# Mus musculus Kelch-like protein 18 (Klhl18)

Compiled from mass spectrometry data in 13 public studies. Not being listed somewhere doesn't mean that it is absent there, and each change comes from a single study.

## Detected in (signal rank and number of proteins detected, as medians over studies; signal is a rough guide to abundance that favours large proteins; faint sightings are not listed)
• primary neurons: no. 3200 of 9200 (1 study)
• morula: no. 2300 of 3300 (1 study)
• MII oocytes: no. 2900 of 5200 (2 studies)
• retina: no. 3300 of 6100 (5 studies, 2600 to 5100)
• late 1-cell embryo: no. 3100 of 5200 (2 studies, 3000 to 3200)
• late 2-cell embryo: no. 3500 of 5200 (2 studies, 3400 to 3500)

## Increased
• B cells purified from lymph nodes of adult C57BL/6 mice; anti-CD40 + IL-4 (40 h) vs naive: 3.4-fold (n=3)
• B cells purified from lymph nodes of adult C57BL/6 mice; anti-IgM + IL-4 (40 h) vs naive: 2.8-fold (n=3)
• oocytes isolated from mouse ovaries; postnatal day 15 vs day 10: 2.3-fold (n=6)

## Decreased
• primary B cells from mouse lymph nodes; activated vs naive: quantified only in Naive (n=3)
• oocyte-like cells (mini-oocytes) induced in culture from mouse embryonic stem cells vs fully grown oocytes collected from ovaries of mice; 4F mini-oocytes (day 21) vs in vivo fully grown oocytes: quantified only in In vivo oocytes (n=3)
• oocyte-like cells (mini-oocytes) induced in culture from mouse embryonic stem cells vs fully grown oocytes collected from ovaries of mice; 8F mini-oocytes (day 21) vs in vivo fully grown oocytes: quantified only in In vivo oocytes (n=3)
• murine T cells; IRE1 knockout vs wild type: 3-fold (n=3)